hipB (Antitoxin HipB) in Escherichia coli [P23873]

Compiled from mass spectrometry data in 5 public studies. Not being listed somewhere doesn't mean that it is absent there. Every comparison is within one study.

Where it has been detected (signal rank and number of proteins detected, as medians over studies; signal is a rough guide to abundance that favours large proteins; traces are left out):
cultured cells: rank 1800 of 2800 (3 studies, 1600 to 1900)

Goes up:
Escherichia coli BW25113 cultures carrying the pMW118 vector; ssrA deletion vs wild type, both with pMW118 vector: quantified only in ΔssrA (n=3)

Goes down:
soluble fraction of E. coli delta metC cells grown in minimal medium to stationary phase; Resc4 expression vs natural metC expression: 1.7× (n=3)